Oryza sativa Os08g0282400 – Os08g0282400 protein

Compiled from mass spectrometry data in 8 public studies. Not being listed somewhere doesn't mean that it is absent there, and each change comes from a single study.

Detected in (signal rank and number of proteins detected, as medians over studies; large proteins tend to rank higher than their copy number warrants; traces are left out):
  cultured cells  rank 390 of 1900 (1 study)
  shoot (Oryza sativa with Rhizoctonia solani)  rank 600 of 4300 (1 study)
  shoot  rank 620 of 4300 (1 study)
  seedling  rank 750 of 4200 (1 study)
  seed  rank 1000 of 6000 (1 study)
  leaf  rank 2700 of 7700 (4 studies, 550 to 3800)

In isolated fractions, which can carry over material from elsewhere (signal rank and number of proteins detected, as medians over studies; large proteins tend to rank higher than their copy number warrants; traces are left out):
  shoot, extracellular vesicles  rank 240 of 3900 (1 study)
  shoot, extracellular vesicles (Oryza sativa with Rhizoctonia solani)  rank 240 of 3300 (1 study)
  leaf sheath, plasma membrane  rank 210 of 1900 (1 study)
  leaf, plasma membrane  rank 380 of 2000 (1 study)
  etiolated seedling, plasma membrane  rank 340 of 1500 (1 study)

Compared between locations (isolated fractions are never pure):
  seed vs leaf [Oryza sativa]: 5.9-fold higher (n=3)